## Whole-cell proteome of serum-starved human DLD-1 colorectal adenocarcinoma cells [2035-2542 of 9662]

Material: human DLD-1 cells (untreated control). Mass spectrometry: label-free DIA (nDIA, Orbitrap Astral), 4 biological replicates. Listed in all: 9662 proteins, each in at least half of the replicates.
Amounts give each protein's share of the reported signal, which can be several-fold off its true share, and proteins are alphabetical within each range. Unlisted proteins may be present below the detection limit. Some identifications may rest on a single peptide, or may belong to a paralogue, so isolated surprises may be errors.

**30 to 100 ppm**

| gene | protein id |
| --- | --- |
| AACS | Q86V21 |
| AARS2 | Q5JTZ9 |
| AARSD1 | Q9BTE6 |
| ABCF3 | Q9NUQ8 |
| ABI2 | Q9NYB9 |
| ACOT1 | Q86TX2 |
| ACOT13 | Q9NPJ3 |
| ACSL4 | O60488 |
| ACSL6 | Q9UKU0 |
| ACYP1 | P07311 |
| ADD3 | Q9UEY8 |
| ADGB | Q8N7X0 |
| ADGRE5 | P48960 |
| ADI1 | Q9BV57 |
| ADISSP | Q9GZN8 |
| ADPGK | Q9BRR6 |
| AFDN | P55196 |
| AGFG1 | P52594 |
| AGL | P35573 |
| AIP | O00170 |
| AK6 | Q9Y3D8 |
| AKR1B1 | P15121 |
| AKR7A2 | O43488 |
| ALDH3A1 | P30838 |
| ALDH5A1 | P51649 |
| ALG5 | Q9Y673 |
| AMPD2 | Q01433 |
| ANAPC7 | Q9UJX3 |
| ANKRD17 | O75179 |
| AP3S1 | Q92572 |
| ARFGAP2 | Q8N6H7 |
| ARHGEF2 | Q92974 |
| ARHGEF6 | Q15052 |
| ARL2 | P36404 |
| ARMC1 | Q9NVT9 |
| ARMCX3 | Q9UH62 |
| ATAD1 | Q8NBU5 |
| ATAD3B | Q5T9A4 |
| ATL3 | Q6DD88 |
| ATP13A1 | Q9HD20 |
| ATP1A3 | P13637 |
| ATP6V0A1 | Q93050 |
| ATP6V1C1 | P21283 |
| ATP6V1G1 | O75348 |
| BACC1 | Q8IXM2 |
| BCAM | P50895 |
| BCL10 | O95999 |
| BID | P55957 |
| BIN1 | O00499 |
| BMS1 | Q14692 |
| BROX | Q5VW32 |
| C11orf54 | Q9H0W9 |
| C8orf33 | Q9H7E9 |
| CALD1 | Q05682 |
| CAMK2D | Q13557 |
| CAVIN1 | Q6NZI2 |
| CBR3 | O75828 |
| CCDC134 | Q9H6E4 |
| CCN1 | O00622 |
| CDC23 | Q9UJX2 |
| CDC27 | P30260 |
| CDC73 | Q6P1J9 |
| CDCP1 | Q9H5V8 |
| CDIPT | O14735 |
| CDK11B | P21127 |
| CDK5RAP3 | Q96JB5 |
| CDKN2AIP | Q9NXV6 |
| CERS2 | Q96G23 |
| CFAP20 | Q9Y6A4 |
| CGN | Q9P2M7 |
| CHAMP1 | Q96JM3 |
| CHMP1A | Q9HD42 |
| CHMP3 | Q9Y3E7 |
| CHTF18 | Q8WVB6 |
| CLASP1 | Q7Z460 |
| CLINT1 | Q14677 |
| CLPTM1L | Q96KA5 |
| CLTB | P09497 |
| CLU | P10909 |
| CMBL | Q96DG6 |
| CMSS1 | Q9BQ75 |
| CNOT2 | Q9NZN8 |
| COA6 | Q5JTJ3 |
| COG6 | Q9Y2V7 |
| COIL | P38432 |
| COX20 | Q5RI15 |
| CPSF1 | Q10570 |
| CRYZL1 | O95825 |
| CSK | P41240 |
| CTSA | P10619 |
| CTSZ | Q9UBR2 |
| CUL1 | Q13616 |
| CYB5R1 | Q9UHQ9 |
| DARS2 | Q6PI48 |
| DCK | P27707 |
| DCTD | P32321 |
| DCTN1 | Q14203 |
| DDAH2 | O95865 |
| DDI2 | Q5TDH0 |
| DDX41 | Q9UJV9 |
| DDX52 | Q9Y2R4 |
| DDX56 | Q9NY93 |
| DENR | O43583 |
| DERA | Q9Y315 |
| DHX29 | Q7Z478 |
| DHX30 | Q7L2E3 |
| DHX36 | Q9H2U1 |
| DHX57 | Q6P158 |
| DIMT1 | Q9UNQ2 |
| DLG1 | Q12959 |
| DNAJC10 | Q8IXB1 |
| DNAJC11 | Q9NVH1 |
| DNAJC2 | Q99543 |
| DOHH | Q9BU89 |
| DYNLT1 | P63172 |
| EDC3 | Q96F86 |
| EGFR | P00533 |
| EI24 | O14681 |
| EIF2B2 | P49770 |
| EIF2B5 | Q13144 |
| EIF4EBP1 | Q13541 |
| EMC2 | Q15006 |
| ENAH | Q8N8S7 |
| ENSA | O43768 |
| EPB41L3 | Q9Y2J2 |
| EPCAM | P16422 |
| EPHA7 | Q15375 |
| EPS15 | P42566 |
| EPS15L1 | Q9UBC2 |
| EPS8L3 | Q8TE67 |
| EREG | O14944 |
| EVL | Q9UI08 |
| EXOC4 | Q96A65 |
| EXOSC1 | Q9Y3B2 |
| EXOSC10 | Q01780 |
| EXOSC4 | Q9NPD3 |
| EXOSC6 | Q5RKV6 |
| EXOSC8 | Q96B26 |
| EXOSC9 | Q06265 |
| FAF1 | Q9UNN5 |
| FAHD1 | Q6P587 |
| FAM133B | Q5BKY9 |
| FAM50A | Q14320 |
| FANCI | Q9NVI1 |
| FBXO22 | Q8NEZ5 |
| FDXR | P22570 |
| FERMT1 | Q9BQL6 |
| FHL2 | Q14192 |
| FIP1L1 | Q6UN15 |
| FKBP11 | Q9NYL4 |
| FKBP8 | Q14318 |
| FLAD1 | Q8NFF5 |
| FTH1 | P02794 |
| FUCA1 | P04066 |
| FUCA2 | Q9BTY2 |
| GALNT1 | Q10472 |
| GAPVD1 | Q14C86 |
| GATD3 | P0DPI2 |
| GBE1 | Q04446 |
| GEMIN4 | P57678 |
| GHITM | Q9H3K2 |
| GIPC1 | O14908 |
| GLA | P06280 |
| GLMN | Q92990 |
| GLRX | P35754 |
| GM2A | P17900 |
| GMDS | O60547 |
| GMPPA | Q96IJ6 |
| GMPPB | Q9Y5P6 |
| GNE | Q9Y223 |
| GNL2 | Q13823 |
| GOLGA2 | Q08379 |
| GPKOW | Q92917 |
| GPRC5A | Q8NFJ5 |
| GTF2B | Q00403 |
| GUSB | P08236 |
| GYG1 | P46976 |
| GYS1 | P13807 |
| HACD2 | Q6Y1H2 |
| HBS1L | Q9Y450 |
| HDDC2 | Q7Z4H3 |
| HDHD5 | Q9BXW7 |
| HECTD1 | Q9ULT8 |
| HEXA | P06865 |
| HGH1 | Q9BTY7 |
| HMMR | O75330 |
| HNRNPH2 | P55795 |
| HSD3B1 | P14060 |
| HSP90AB4P | Q58FF6 |
| HYPK | Q9NX55 |
| IGBP1 | P78318 |
| IKBIP | Q70UQ0 |
| ILVBL | A1L0T0 |
| IMPDH1 | P20839 |
| INF2 | Q27J81 |
| IPO8 | O15397 |
| IRGQ | Q8WZA9 |
| IST1 | P53990 |
| ITGA4 | P13612 |
| ITGAV | P06756 |
| ITGB5 | P18084 |
| JAGN1 | Q8N5M9 |
| KIF7 | Q2M1P5 |
| KLC4 | Q9NSK0 |
| KPNA1 | P52294 |
| KPNA5 | O15131 |
| KPNA6 | O60684 |
| LACTB | P83111 |
| LAS1L | Q9Y4W2 |
| LCLAT1 | Q6UWP7 |
| LDAH | Q9H6V9 |
| LEMD3 | Q9Y2U8 |
| LGALS8 | O00214 |
| LIG1 | P18858 |
| LLPH | Q9BRT6 |
| LMCD1 | Q9NZU5 |
| LNPEP | Q9UIQ6 |
| LPCAT2 | Q7L5N7 |
| LPP | Q93052 |
| LRBA | P50851 |
| LSM14A | Q8ND56 |
| LSR | Q86X29 |
| LYAR | Q9NX58 |
| LYRM7 | Q5U5X0 |
| LZIC | Q8WZA0 |
| M6PR | P20645 |
| MACF1 | Q9UPN3 |
| MAIP1 | Q8WWC4 |
| MAP1LC3B2/MAP1LC3B | A6NCE7 |
| MAP3K20 | Q9NYL2 |
| MAPK13 | O15264 |
| MAPK3 | P27361 |
| MBNL1 | Q9NR56 |
| MCCC2 | Q9HCC0 |
| MCMBP | Q9BTE3 |
| MED15 | Q96RN5 |
| MESD | Q14696 |
| MINPP1 | Q9UNW1 |
| MIX23 | Q4VC31 |
| MRE11 | P49959 |
| MRM3 | Q9HC36 |
| MRPL1 | Q9BYD6 |
| MRPL15 | Q9P015 |
| MRPL17 | Q9NRX2 |
| MRPL2 | Q5T653 |
| MRPL39 | Q9NYK5 |
| MRPL45 | Q9BRJ2 |
| MRPL47 | Q9HD33 |
| MRPL48 | Q96GC5 |
| MRPL50 | Q8N5N7 |
| MRPL58 | Q14197 |
| MRPL9 | Q9BYD2 |
| MRPS15 | P82914 |
| MRPS16 | Q9Y3D3 |
| MRPS2 | Q9Y399 |
| MRPS22 | P82650 |
| MRPS6 | P82932 |
| MRPS7 | Q9Y2R9 |
| MRPS9 | P82933 |
| MSH2 | P43246 |
| MTA3 | Q9BTC8 |
| MYL3 | P08590 |
| MYO1D | O94832 |
| MYO1G | B0I1T2 |
| NAA10 | P41227 |
| NAA25 | Q14CX7 |
| NCAPH | Q15003 |
| NCBP2 | P52298 |
| NDUFA12 | Q9UI09 |
| NDUFAB1 | O14561 |
| NDUFAF7 | Q7L592 |
| NDUFB1 | O75438 |
| NDUFB11 | Q9NX14 |
| NDUFB9 | Q9Y6M9 |
| NDUFS7 | O75251 |
| NECTIN2 | Q92692 |
| NEDD4L | Q96PU5 |
| NELFA | Q9H3P2 |
| NELFE | P18615 |
| NEMF | O60524 |
| NFU1 | Q9UMS0 |
| NIF3L1 | Q9GZT8 |
| NLRP2 | Q9NX02 |
| NMD3 | Q96D46 |
| NOC4L | Q9BVI4 |
| NOL9 | Q5SY16 |
| NOP16 | Q9Y3C1 |
| NPTN | Q9Y639 |
| NR2F2 | P24468 |
| NRAS | P01111 |
| NRM | Q8IXM6 |
| NSA2 | O95478 |
| NT5C2 | P49902 |
| NUBP1 | P53384 |
| NUBP2 | Q9Y5Y2 |
| NUCB2 | P80303 |
| NUDT16 | Q96DE0 |
| NUDT4 | Q9NZJ9 |
| NUDT4B | A0A024RBG1 |
| NUP160 | Q12769 |
| NUP214 | P35658 |
| NUP43 | Q8NFH3 |
| NUP54 | Q7Z3B4 |
| NUP85 | Q9BW27 |
| NXN | Q6DKJ4 |
| OGFOD1 | Q8N543 |
| OGFR | Q9NZT2 |
| ORC4 | O43929 |
| OSGEP | Q9NPF4 |
| OTUD6B | Q8N6M0 |
| OXCT1 | P55809 |
| P3H1 | Q32P28 |
| PAAF1 | Q9BRP4 |
| PADI2 | Q9Y2J8 |
| PALS2 | Q9NZW5 |
| PAWR | Q96IZ0 |
| PCDH11X | Q9BZA7 |
| PCM1 | Q15154 |
| PDCL3 | Q9H2J4 |
| PDLIM7 | Q9NR12 |
| PDS5A | Q29RF7 |
| PELP1 | Q8IZL8 |
| PIN4 | Q9Y237 |
| PLAA | Q9Y263 |
| PLCB3 | Q01970 |
| PLOD1 | Q02809 |
| PLP2 | Q04941 |
| PLRG1 | O43660 |
| PLXNB2 | O15031 |
| PNO1 | Q9NRX1 |
| PNPO | Q9NVS9 |
| PODXL | O00592 |
| POFUT1 | Q9H488 |
| POLD1 | P28340 |
| POLE3 | Q9NRF9 |
| POLR2A | P24928 |
| POLR2G | P62487 |
| POLR2H | P52434 |
| POLR2L | P62875 |
| PPFIBP1 | Q86W92 |
| PPFIBP2 | Q8ND30 |
| PPIL4 | Q8WUA2 |
| PPM1B | O75688 |
| PPP2R5E | Q16537 |
| PPP3CA | Q08209 |
| PPP4R3A | Q6IN85 |
| PPP6C | O00743 |
| PPP6R3 | Q5H9R7 |
| PRIM2 | P49643 |
| PRKAA1 | Q13131 |
| PRKAG1 | P54619 |
| PRPF38B | Q5VTL8 |
| PRPSAP1 | Q14558 |
| PRXL2A | Q9BRX8 |
| PSMB8 | P28062 |
| PSME4 | Q14997 |
| PTCD3 | Q96EY7 |
| PTGES2 | Q9H7Z7 |
| PTK2 | Q05397 |
| PTK7 | Q13308 |
| PTMS | P20962 |
| PTPN23 | Q9H3S7 |
| PURA | Q00577 |
| QNG1 | Q5T6V5 |
| QTRT1 | Q9BXR0 |
| RAB13 | P51153 |
| RAB3GAP1 | Q15042 |
| RAB5B | P61020 |
| RAB8B | Q92930 |
| RABGGTA | Q92696 |
| RABGGTB | P53611 |
| RACGAP1 | Q9H0H5 |
| RBM34 | P42696 |
| RBM4 | Q9BWF3 |
| RBM46 | Q8TBY0 |
| RCL1 | Q9Y2P8 |
| RELA | Q04206 |
| RER1 | O15258 |
| RFC1 | P35251 |
| RGPD4 | Q7Z3J3 |
| RHOC | P08134 |
| RHOT2 | Q8IXI1 |
| RIC8A | Q9NPQ8 |
| RIOX2 | Q8IUF8 |
| RNASEH2A | O75792 |
| RNASEH2C | Q8TDP1 |
| RNF185 | Q96GF1 |
| RNMT | O43148 |
| ROCK1 | Q13464 |
| RP2 | O75695 |
| RPP30 | P78346 |
| RPRD1A | Q96P16 |
| RRAS | P10301 |
| RRP15 | Q9Y3B9 |
| RRP1B | Q14684 |
| RTCA | O00442 |
| RWDD1 | Q9H446 |
| SAMM50 | Q9Y512 |
| SBNO2 | Q9Y2G9 |
| SCFD1 | Q8WVM8 |
| SCYL1 | Q96KG9 |
| SCYL2 | Q6P3W7 |
| SDC4 | P31431 |
| SDF4 | Q9BRK5 |
| SEC13 | P55735 |
| SEC61G | P60059 |
| SEPTIN8 | Q92599 |
| SETD7 | Q8WTS6 |
| SFXN3 | Q9BWM7 |
| SH3BGRL | O75368 |
| SH3BGRL2 | Q9UJC5 |
| SH3BP4 | Q9P0V3 |
| SH3GL1 | Q99961 |
| SH3GLB1 | Q9Y371 |
| SH3GLB2 | Q9NR46 |
| SHTN1 | A0MZ66 |
| SIGMAR1 | Q99720 |
| SKIC8 | Q9GZS3 |
| SLC16A3 | O15427 |
| SLC27A4 | Q6P1M0 |
| SLC35B2 | Q8TB61 |
| SLC38A2 | Q96QD8 |
| SLK | Q9H2G2 |
| SMS | P52788 |
| SMYD5 | Q6GMV2 |
| SNAP23 | O00161 |
| SNAP29 | O95721 |
| SNAPIN | O95295 |
| SNTB1 | Q13884 |
| SNX27 | Q96L92 |
| SPAG9 | O60271 |
| SPCS1 | Q9Y6A9 |
| SPINT2 | O43291 |
| SPOUT1 | Q5T280 |
| SPPL2A | Q8TCT8 |
| SPTLC1 | O15269 |
| SPTLC2 | O15270 |
| SRA1 | Q9HD15 |
| SRPK1 | Q96SB4 |
| SRPK2 | P78362 |
| SUCLA2 | Q9P2R7 |
| SUPT4H1 | P63272 |
| SUPT5H | O00267 |
| SURF6 | O75683 |
| SYMPK | Q92797 |
| TAPBP | O15533 |
| TBCD | Q9BTW9 |
| TBCE | Q15813 |
| TBL1X | O60907 |
| THOC3 | Q96J01 |
| TIMM8B | Q9Y5J9 |
| TIPRL | O75663 |
| TK1 | P04183 |
| TLE1 | Q04724 |
| TM9SF4 | Q92544 |
| TMED5 | Q9Y3A6 |
| TMEM126A | Q9H061 |
| TMEM214 | Q6NUQ4 |
| TMEM258 | P61165 |
| TOE1 | Q96GM8 |
| TOMM7 | Q9P0U1 |
| TONSL | Q96HA7 |
| TP53I3 | Q53FA7 |
| TRAM1 | Q15629 |
| TRAPPC1 | Q9Y5R8 |
| TRAPPC4 | Q9Y296 |
| TRIM21 | P19474 |
| TRIP11 | Q15643 |
| TRIP12 | Q14669 |
| TRMT1 | Q9NXH9 |
| TRNT1 | Q96Q11 |
| TRUB1 | Q8WWH5 |
| TSEN34 | Q9BSV6 |
| TSFM | P43897 |
| TTC4 | O95801 |
| TUBG1 | P23258 |
| UBE2D2 | P62837 |
| UBE2E2 | Q96LR5 |
| UBE2O | Q9C0C9 |
| UBE2R2 | Q712K3 |
| UBE2T | Q9NPD8 |
| UBE4A | Q14139 |
| UBLCP1 | Q8WVY7 |
| UCK2 | Q9BZX2 |
| UFC1 | Q9Y3C8 |
| UHRF1 | Q96T88 |
| UNC13D | Q70J99 |
| URB2 | Q14146 |
| USP15 | Q9Y4E8 |
| USP47 | Q96K76 |
| USP8 | P40818 |
| USP9X | Q93008 |
| UTP18 | Q9Y5J1 |
| UTP4 | Q969X6 |
| VAT1 | Q99536 |
| VKORC1L1 | Q8N0U8 |
| VPS25 | Q9BRG1 |
| WASF2 | Q9Y6W5 |
| WASH3P/WASH2P | C4AMC7 |
| WDR75 | Q8IWA0 |
| WNK3 | Q9BYP7 |
| XPOT | O43592 |
| YAP1 | P46937 |
| YARS2 | Q9Y2Z4 |
| ZAP70 | P43403 |
| ZC3H14 | Q6PJT7 |
| ZNF638 | Q14966 |
| ZRANB2 | O95218 |